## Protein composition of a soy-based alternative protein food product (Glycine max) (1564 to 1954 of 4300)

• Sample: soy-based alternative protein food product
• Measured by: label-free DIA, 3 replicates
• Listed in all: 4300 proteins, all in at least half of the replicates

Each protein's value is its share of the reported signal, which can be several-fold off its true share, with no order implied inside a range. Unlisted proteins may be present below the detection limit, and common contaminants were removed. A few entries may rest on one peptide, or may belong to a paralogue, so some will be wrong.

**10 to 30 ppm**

| id | protein |
| --- | --- |
| A0A0R0E240 | CBM20 domain-containing protein |
| A0A0R0ELU3 | KED-like protein |
| A0A0R0EPL0 | Orn_Arg_deC_N domain-containing protein |
| A0A0R0EQ02 | phosphoribosylaminoimidazole carboxylase |
| A0A0R0EX89 | K Homology domain-containing protein |
| A0A0R0F5Y7 | Enhancer of mRNA-decapping protein 4 WD40 repeat region domain-containing protein |
| A0A0R0FAJ6 | Aldehyde dehydrogenase domain-containing protein |
| A0A0R0FEK6 | Uncharacterized protein |
| A0A0R0FX70 | Cytochrome b-c1 complex subunit 6 |
| A0A0R0GZ30 | Ribosomal protein L37 |
| A0A0R0H8N9 | KOW domain-containing protein |
| A0A0R0HEI5 | Uncharacterized protein |
| A0A0R0HMG3 | Low-density receptor-like protein |
| A0A0R0ICF2 | Vesicle transport v-SNARE N-terminal domain-containing protein |
| A0A0R0IZU0 | UBA domain-containing protein |
| A0A0R0J065 | Short-chain dehydrogenase/reductase |
| A0A0R0J2M7 | GRAM domain-containing protein |
| A0A0R0J3H9 | Chaperone DnaJ C-terminal domain-containing protein |
| A0A0R0J464 | AMP-binding domain-containing protein |
| A0A0R0J8B8 | Dienelactone hydrolase domain-containing protein |
| A0A0R0JK36 | PUA domain-containing protein |
| A0A0R0JM36 | SUI1 domain-containing protein |
| A0A0R0JNH1 | signal peptidase I |
| A0A0R0K806 | UspA domain-containing protein |
| A0A0R0K8M4 | MBD domain-containing protein |
| A0A0R0KF64 | Acyl-CoA oxidase |
| A0A0R0KGZ8 | UMP-CMP kinase |
| A0A0R0KWB3 | 60S ribosomal protein L7a |
| A0A0R0LJG5 | leucine--tRNA ligase |
| A0A0R4J2N8 | Fe2OG dioxygenase domain-containing protein |
| A0A0R4J307 | Tonoplast intrinsic protein |
| A0A0R4J5W9 | 60S ribosomal protein L36 |
| A0A7Y8LBY0 | Ribonuclease VapC |
| C5NTE7 | Rsdv1 resistance like protein |
| C6SVE9 | Uncharacterized protein |
| C6SVQ8 | Pollen Ole e 1 allergen and extensin family protein |
| C6SVW8 | Uncharacterized protein |
| C6SW18 | 50S ribosomal protein L19, chloroplastic |
| C6SWD5 | Glutaredoxin domain-containing protein |
| C6SWG5 | U6 snRNA-associated Sm-like protein LSm3 |
| C6SWR4 | UBC core domain-containing protein |
| C6SWR8 | Ribonucloprotein |
| C6T030 | 50S ribosomal protein L19, chloroplastic |
| C6T129 | UBC core domain-containing protein |
| C6T288 | Signal recognition particle 9 kDa protein |
| C6T294 | Mitochondrial import inner membrane translocase subunit |
| C6TBY6 | V-type proton ATPase proteolipid subunit |
| C6TCH7 | Ribosome-recycling factor, chloroplastic |
| C6TCR7 | Protein disulfide isomerase family protein |
| C6TJ58 | MIR domain-containing protein |
| C6TJB3 | Nucleosome assembly protein 1 |
| C6TMM7 | Mitochondrial import receptor subunit TOM20 |
| CAT4 | Catalase-4 |
| CDC48 | Cell division cycle protein 48 homolog |
| clpP | ATP-dependent Clp protease proteolytic subunit |
| CYP11 | Peptidyl-prolyl cis-trans isomerase |
| GLYMA_02G049500 | Peptidyl-prolyl cis-trans isomerase |
| GLYMA_02G140900 | H15 domain-containing protein |
| GLYMA_02G203700 | Eukaryotic translation initiation factor 5A |
| GLYMA_03G118800 | RRM domain-containing protein |
| GLYMA_03G121100 | 4-alpha-glucanotransferase |
| GLYMA_04G211900 | 40S ribosomal protein S24 |
| GLYMA_04G238000 | RRM domain-containing protein |
| GLYMA_05G184100 | Ribosomal protein L6 N-terminal domain-containing protein |
| GLYMA_05G199600 | Transferring glycosyl group transferase |
| GLYMA_06G133300 | Cytochrome b5 heme-binding domain-containing protein |
| GLYMA_06G150800 | TLDc domain-containing protein |
| GLYMA_06G292800 | DUF1421 domain-containing protein |
| GLYMA_07G166800 | HpcH/HpaI aldolase/citrate lyase domain-containing protein |
| GLYMA_08G087100 | Thioredoxin domain-containing protein |
| GLYMA_08G111000 | Beta-galactosidase |
| GLYMA_08G160500 | Isocitrate dehydrogenase |
| GLYMA_08G346600 | Metallothionein-like protein |
| GLYMA_09G094300 | 40S ribosomal protein S11 N-terminal domain-containing protein |
| GLYMA_09G173500 | Prohibitin |
| GLYMA_11G059600 | AB hydrolase-1 domain-containing protein |
| GLYMA_11G251100 | Bifunctional inhibitor/plant lipid transfer protein/seed storage helical domain-containing protein |
| GLYMA_12G017100 | Bet v I/Major latex protein domain-containing protein |
| GLYMA_12G134400 | Electron transfer flavoprotein alpha/beta-subunit N-terminal domain-containing protein |
| GLYMA_12G166200 | Stromal 70 kDa heat shock-related protein, chloroplastic |
| GLYMA_13G357200 | 30S ribosomal protein S17, chloroplastic |
| GLYMA_14G009300 | Glucose-1-phosphate adenylyltransferase |
| GLYMA_15G008400 | C2 domain-containing protein |
| GLYMA_16G028900 | DapB_N domain-containing protein |
| GLYMA_16G101200 | UPF0664 stress-induced protein C29B12.11c |
| GLYMA_18G130500 | Dehydrogenase E1 component domain-containing protein |
| GLYMA_18G196000 | acetyl-CoA carboxytransferase |
| GLYMA_20G054600 | ubiquitinyl hydrolase 1 |
| GSTU3 | glutathione transferase |
| GSTU37 | glutathione transferase |
| GSTU4 | glutathione transferase |
| GT4 | Glycosyltransferase |
| HPPD | VOC domain-containing protein |
| HSP17.6-L | 17.6 kDa class I heat shock protein |
| I1JB05 | C2 domain-containing protein |
| I1JCF9 | VWFA domain-containing protein |
| I1JJT2 | GOLD domain-containing protein |
| I1JMZ4 | NAC-A/B domain-containing protein |
| I1JNI2 | C2 domain-containing protein |
| I1JPG3 | Arginine/serine-rich splicing factor |
| I1JPL2 | J domain-containing protein |
| I1JPW6 | Uncharacterized protein |
| I1JUA9 | ER membrane protein complex subunit 7 beta-sandwich domain-containing protein |
| I1JV52 | GRAM domain-containing protein |
| I1JV68 | Argininosuccinate lyase |
| I1K4F3 | Alpha-galactosidase |
| I1K506 | phosphoribosylformylglycinamidine cyclo-ligase |
| I1KHT0 | RRM domain-containing protein |
| I1KID0 | DEAD-box ATP-dependent RNA helicase 8 |
| I1KK35 | Mitochondrial glycoprotein |
| I1KMC9 | G3BP-like protein |
| I1KWX1 | EF-hand domain-containing protein |
| I1L1J3 | Nucleosome assembly protein 1 |
| I1L5P9 | PCI domain-containing protein |
| I1L6A0 | W2 domain-containing protein |
| I1LAZ3 | Peptidase A1 domain-containing protein |
| I1LD65 | Dihydrolipoamide acetyltransferase component of pyruvate dehydrogenase complex |
| I1LF04 | Vesicle-associated membrane protein 727 |
| I1LG41 | Protein phosphatase methylesterase 1 |
| I1LKY8 | Rieske domain-containing protein |
| I1LMN5 | Sedoheptulose-1,7-bisphosphatase, chloroplastic |
| I1LMS5 | Ribosomal protein |
| I1LT58 | Nucleoid-associated protein |
| I1LTW8 | CN hydrolase domain-containing protein |
| I1MK72 | alanine transaminase |
| I1ML28 | H/ACA ribonucleoprotein complex subunit |
| I1MLU4 | RRM domain-containing protein |
| I1MM91 | peptidylprolyl isomerase |
| I1MNV0 | Superoxide dismutase |
| I1MWG7 | C2H2-type domain-containing protein |
| I1MXW5 | Maf-like protein |
| I1N8P5 | Tubulin beta chain |
| I1NJC2 | Selenoprotein O |
| IMT1 | Caffeic acid 3-O-methyltransferase |
| K7K4V1 | Allyl alcohol dehydrogenase-like protein |
| K7KWB0 | phosphopyruvate hydratase |
| K7LRU6 | SAP domain-containing protein |
| LOC100170736 | (S)-2-hydroxy-acid oxidase |
| LOC100305824 | Ras-related protein Rab7 |
| LOC100305857 | PITH domain-containing protein |
| LOC100305868 | Uncharacterized protein |
| LOC100305932 | Ferredoxin |
| LOC100306003 | Stress-response A/B barrel domain-containing protein |
| LOC100306216 | thioredoxin-dependent peroxiredoxin |
| LOC100306450 | NADH dehydrogenase [ubiquinone] 1 beta subcomplex subunit 7 |
| LOC100306685 | GPI-anchored protein |
| LOC100499687 | Bifunctional inhibitor/plant lipid transfer protein/seed storage helical domain-containing protein |
| LOC100499703 | ATP synthase subunit epsilon, mitochondrial |
| LOC100499806 | REF/SRPP-like protein At1g67360 |
| LOC100499808 | Uncharacterized protein |
| LOC100499812 | COX VIIa-like protein |
| LOC100499864 | HTH cro/C1-type domain-containing protein |
| LOC100499877 | OB domain-containing protein |
| LOC100499963 | Ribosomal L28e/Mak16 domain-containing protein |
| LOC100500012 | Thioredoxin |
| LOC100500030 | Lipocalin/cytosolic fatty-acid binding domain-containing protein |
| LOC100500062 | Calcyclin-binding protein |
| LOC100500179 | Ribosomal protein S10 domain-containing protein |
| LOC100500215 | Tubulin-specific chaperone A |
| LOC100500283 | peptidylprolyl isomerase |
| LOC100500451 | Peptidyl-prolyl cis-trans isomerase |
| LOC100500489 | NADH dehydrogenase [ubiquinone] 1 alpha subcomplex subunit 12 |
| LOC100500596 | Acetyl-CoA C-acetyltransferase |
| LOC100526873 | NADH dehydrogenase [ubiquinone] iron-sulfur protein 4, mitochondrial |
| LOC100527082 | Protein-L-isoaspartate O-methyltransferase |
| LOC100527135 | MPN domain-containing protein |
| LOC100527187 | RRM domain-containing protein |
| LOC100527505 | 10 kDa chaperonin |
| LOC100527681 | Ribosomal protein L18e/L15P domain-containing protein |
| LOC100527748 | Ubiquitin-fold modifier-conjugating enzyme 1 |
| LOC100527768 | Histone H2A |
| LOC100527836 | Prefoldin subunit 3 |
| LOC100775785 | DNA damage-binding protein 1 |
| LOC100775837 | Peroxidase |
| LOC100776220 | RRM domain-containing protein |
| LOC100776222 | L-ascorbate oxidase homolog |
| LOC100777228 | Uncharacterized protein |
| LOC100777248 | Prohibitin |
| LOC100777431 | Uncharacterized protein |
| LOC100777628 | RNA helicase |
| LOC100777747 | VHS domain-containing protein |
| LOC100777981 | Succinate dehydrogenase subunit 6 |
| LOC100778174 | MPN domain-containing protein |
| LOC100779224 | glucan endo-1,3-beta-D-glucosidase |
| LOC100779791 | T-complex protein 1 subunit eta |
| LOC100779979 | Endoplasmic reticulum transmembrane protein |
| LOC100780183 | TOG domain-containing protein |
| LOC100780325 | 3-hydroxyacyl-CoA dehydrogenase |
| LOC100780671 | ADP/ATP translocase |
| LOC100780773 | V-type proton ATPase subunit |
| LOC100780801 | Nucleotidyl transferase domain-containing protein |
| LOC100781191 | NADH-cytochrome b5 reductase |
| LOC100781275 | MI domain-containing protein |
| LOC100781350 | serine--tRNA ligase |
| LOC100781483 | Cyclase family protein |
| LOC100782224 | Remorin_C domain-containing protein |
| LOC100782242 | Clp R domain-containing protein |
| LOC100782279 | Serine/threonine-protein phosphatase |
| LOC100782333 | 60S ribosomal protein L13 |
| LOC100782598 | Eukaryotic translation initiation factor 3 subunit A |
| LOC100782788 | Seed biotin-containing protein SBP65 |
| LOC100782933 | Uncharacterized protein |
| LOC100783122 | UBC core domain-containing protein |
| LOC100783567 | RRM domain-containing protein |
| LOC100783612 | 4-hydroxy-4-methyl-2-oxoglutarate aldolase |
| LOC100784608 | Coatomer subunit gamma |
| LOC100784701 | Coatomer subunit alpha |
| LOC100785159 | Endoplasmic reticulum transmembrane protein |
| LOC100785356 | Ribosomal protein L6 N-terminal domain-containing protein |
| LOC100785611 | Ferredoxin |
| LOC100785968 | 1,4-alpha-glucan branching enzyme |
| LOC100786132 | RRM domain-containing protein |
| LOC100786514 | ribulose-phosphate 3-epimerase |
| LOC100786744 | Fibronectin type III-like domain-containing protein |
| LOC100786786 | Pectinesterase |
| LOC100786898 | Heat shock 70 kDa protein 17 |
| LOC100787034 | PCI domain-containing protein |
| LOC100787105 | S5 DRBM domain-containing protein |
| LOC100787131 | RuvB-like helicase |
| LOC100787558 | Sulfite oxidase |
| LOC100787600 | TOG domain-containing protein |
| LOC100787970 | glucose-6-phosphate 1-epimerase |
| LOC100788248 | Chaperonin CPN60-2, mitochondrial |
| LOC100788249 | SHSP domain-containing protein |
| LOC100788381 | Peptidase M24 domain-containing protein |
| LOC100788470 | Carbamoyl-phosphate synthase small subunit N-terminal domain-containing protein |
| LOC100788783 | Seipin |
| LOC100789291 | Ferredoxin--NADP reductase, chloroplastic |
| LOC100789625 | Outer envelope pore protein 37, chloroplastic |
| LOC100789860 | Protein transport protein SEC23 |
| LOC100789942 | ADP/ATP translocase |
| LOC100790268 | adenylate kinase |
| LOC100790627 | Acyl-coenzyme A oxidase |
| LOC100790797 | Uncharacterized protein |
| LOC100791046 | Protein ROOT HAIR DEFECTIVE 3 homolog |
| LOC100791511 | Peptidase A1 domain-containing protein |
| LOC100791620 | Ras-related protein RHN1 |
| LOC100791763 | methylcrotonoyl-CoA carboxylase |
| LOC100792467 | Uncharacterized protein |
| LOC100792645 | Carboxypeptidase |
| LOC100792647 | Uncharacterized protein |
| LOC100792812 | Tryptophan synthase |
| LOC100793021 | 4-alpha-glucanotransferase |
| LOC100793091 | Pyruvate dehydrogenase E1 component subunit alpha |
| LOC100793240 | Aminopeptidase P N-terminal domain-containing protein |
| LOC100793289 | Endoglucanase |
| LOC100793361 | ABC-type xenobiotic transporter |
| LOC100793450 | Proline iminopeptidase |
| LOC100794049 | Nodal modulator 1 |
| LOC100794066 | UTP--glucose-1-phosphate uridylyltransferase |
| LOC100794470 | Nop domain-containing protein |
| LOC100794483 | Bacterial surface antigen (D15) domain-containing protein |
| LOC100794671 | EF-hand domain-containing protein |
| LOC100794821 | RRM domain-containing protein |
| LOC100794850 | Calponin-homology (CH) domain-containing protein |
| LOC100795399 | NAD-dependent epimerase/dehydratase domain-containing protein |
| LOC100796064 | OBG-type G domain-containing protein |
| LOC100796111 | Reticulon-like protein |
| LOC100796346 | W2 domain-containing protein |
| LOC100796475 | Glutamate decarboxylase |
| LOC100796794 | procollagen-proline 4-dioxygenase |
| LOC100797023 | Carbohydrate kinase PfkB domain-containing protein |
| LOC100797452 | DUF7733 domain-containing protein |
| LOC100797559 | Enoyl reductase (ER) domain-containing protein |
| LOC100797664 | Ubiquitin-like domain-containing protein |
| LOC100797897 | UDP-glucose:glycoprotein glucosyltransferase |
| LOC100797925 | Pyrophosphate--fructose 6-phosphate 1-phosphotransferase subunit beta |
| LOC100798372 | Translocon Sec61/SecY plug domain-containing protein |
| LOC100798741 | Zinc finger ZPR1-type domain-containing protein |
| LOC100798787 | Sucrose-phosphate synthase |
| LOC100798971 | Monocopper oxidase-like protein SKU5 |
| LOC100799217 | Uncharacterized protein |
| LOC100799440 | Protein phosphatase 2A structural subunit |
| LOC100799817 | Uncharacterized protein |
| LOC100799903 | AB hydrolase-1 domain-containing protein |
| LOC100800280 | Dihydrolipoamide acetyltransferase component of pyruvate dehydrogenase complex |
| LOC100800397 | Sucrose-phosphatase |
| LOC100800713 | Mitochondrial import receptor subunit TOM5 homolog |
| LOC100800787 | EF-hand domain-containing protein |
| LOC100800911 | Caffeoyl-CoA O-methyltransferase |
| LOC100802032 | Ferredoxin--NADP reductase, chloroplastic |
| LOC100802135 | glucan endo-1,3-beta-D-glucosidase |
| LOC100802510 | Bifunctional inhibitor/plant lipid transfer protein/seed storage helical domain-containing protein |
| LOC100802887 | Lipoxygenase |
| LOC100802932 | Uncharacterized protein |
| LOC100803164 | Phytocyanin domain-containing protein |
| LOC100803217 | Uncharacterized protein |
| LOC100803221 | Dienelactone hydrolase domain-containing protein |
| LOC100803376 | TOG domain-containing protein |
| LOC100803677 | AMP-dependent synthetase/ligase domain-containing protein |
| LOC100804035 | Clp R domain-containing protein |
| LOC100804036 | Beta-galactosidase |
| LOC100804119 | DUF642 domain-containing protein |
| LOC100804158 | UspA domain-containing protein |
| LOC100804561 | Bulb-type lectin domain-containing protein |
| LOC100804691 | Eukaryotic translation initiation factor 3 subunit L |
| LOC100804776 | 60S acidic ribosomal protein P3 |
| LOC100804924 | Protein disulfide-isomerase |
| LOC100805110 | Hyaluronan/mRNA-binding protein domain-containing protein |
| LOC100805195 | Mannose-6-phosphate isomerase |
| LOC100805555 | Mitochondrial Rho GTPase |
| LOC100805602 | Ubiquitin carboxyl-terminal hydrolase |
| LOC100805858 | Serine protease EDA2 |
| LOC100806085 | Electron transfer flavoprotein subunit beta |
| LOC100806432 | DFDF domain-containing protein |
| LOC100806638 | ATP-dependent RNA helicase |
| LOC100806720 | TATA-binding protein interacting (TIP20) domain-containing protein |
| LOC100806776 | Ubiquitin-like domain-containing protein |
| LOC100806808 | Uncharacterized protein |
| LOC100806815 | Dolichyl-diphosphooligosaccharide--protein glycosyltransferase subunit 2 |
| LOC100807083 | Glucosidase 2 subunit beta |
| LOC100807247 | DUF3700 domain-containing protein |
| LOC100807528 | diaminopimelate epimerase |
| LOC100807623 | Electron transfer flavoprotein-ubiquinone oxidoreductase |
| LOC100807722 | NADP-dependent oxidoreductase domain-containing protein |
| LOC100808070 | Oxysterol-binding protein |
| LOC100808667 | Selenoprotein F/M domain-containing protein |
| LOC100808704 | ATP-dependent (S)-NAD(P)H-hydrate dehydratase |
| LOC100808737 | DUF538 family protein |
| LOC100808776 | Inosine triphosphate pyrophosphatase |
| LOC100809101 | Gln-synt_C domain-containing protein |
| LOC100809535 | Aminoacyl-transfer RNA synthetases class-II family profile domain-containing protein |
| LOC100809546 | Eukaryotic translation initiation factor 3 subunit K |
| LOC100809667 | Uncoupling protein |
| LOC100809851 | tRNA-binding domain-containing protein |
| LOC100809972 | Aldose 1-epimerase |
| LOC100810846 | Glutathione reductase |
| LOC100810913 | Protein-L-isoaspartate O-methyltransferase |
| LOC100811169 | Macro domain-containing protein |
| LOC100811263 | Eukaryotic translation initiation factor 3 subunit M |
| LOC100811267 | RRM domain-containing protein |
| LOC100811487 | RRM domain-containing protein |
| LOC100811552 | Mitochondrial-processing peptidase subunit beta |
| LOC100811698 | Signal recognition particle 54 kDa protein |
| LOC100811955 | Aconitate hydratase |
| LOC100811958 | Prohibitin |
| LOC100812629 | Uncharacterized protein |
| LOC100813160 | 3-hydroxyisobutyryl-CoA hydrolase |
| LOC100813906 | Malate synthase |
| LOC100814039 | Heat shock 70 kDa protein, mitochondrial |
| LOC100814518 | Chorismate synthase |
| LOC100814726 | HMA domain-containing protein |
| LOC100814751 | 20 kDa chaperonin |
| LOC100814792 | PI31 proteasome regulator N-terminal domain-containing protein |
| LOC100814825 | Hyaluronan/mRNA-binding protein domain-containing protein |
| LOC100814941 | glycerophosphodiester phosphodiesterase |
| LOC100815230 | 3-hydroxyisobutyryl-CoA hydrolase |
| LOC100815484 | Succinate--CoA ligase |
| LOC100815506 | Nop domain-containing protein |
| LOC100815729 | MI domain-containing protein |
| LOC100816038 | argininosuccinate synthase |
| LOC100816527 | Cystatin domain-containing protein |
| LOC100816616 | NAD-dependent epimerase/dehydratase domain-containing protein |
| LOC100816763 | proline--tRNA ligase |
| LOC100817016 | PCI domain-containing protein |
| LOC100817130 | Purple acid phosphatase |
| LOC100817383 | N-acyl-aliphatic-L-amino acid amidohydrolase |
| LOC100817414 | 5-oxoprolinase |
| LOC100817491 | Uncharacterized protein |
| LOC100817537 | Subtilisin-like protease |
| LOC100817943 | 60S ribosomal protein L27 |
| LOC100818130 | T-complex protein 1 subunit alpha |
| LOC100818379 | Succinate dehydrogenase [ubiquinone] flavoprotein subunit, mitochondrial |
| LOC100818822 | Glyco_transf_20 domain-containing protein |
| LOC100818968 | Aminotransferase class I/classII domain-containing protein |
| LOC100819646 | Uncharacterized protein |
| LOC100819672 | RRM domain-containing protein |
| LOC100819759 | Glycine-rich protein |
| LOC100819985 | Alpha-L-fucosidase |
| LOC100820115 | EGF-like domain-containing protein |
| LOC100820121 | Calcium-transporting ATPase |
| LOC100820540 | Prolyl endopeptidase |
| LOC102663482 | Short-chain dehydrogenase/reductase |
| LOC113001701 | RRM domain-containing protein |
| LOC547645 | 40S ribosomal protein S4 |
| LOC547735 | 3-ketoacyl-CoA thiolase |
| LOC547813 | Aspartate aminotransferase |
| LOC547838 | Uncharacterized protein |
| MCCA | Methylcrotonoyl-CoA carboxylase subunit alpha, mitochondrial |
| nad7 | NADH dehydrogenase subunit 7 |
| P26585 | HMG1/2-like protein |
| P28583 | Calcium-dependent protein kinase SK5 |
| Q43463 | Ras-related protein Rab7 |
| Q948P5 | Ferritin-4, chloroplastic |
| rpl16 | Large ribosomal subunit protein uL16c |
| rpl2-A | Large ribosomal subunit protein uL2cz |
| rps16 | Small ribosomal subunit protein bS16c |
| RPS6 | 40S ribosomal protein S6 |
| SGF14f | SGF14f |
| SGF14J | 14-3-3 domain-containing protein |
| TSA | tryptophan synthase |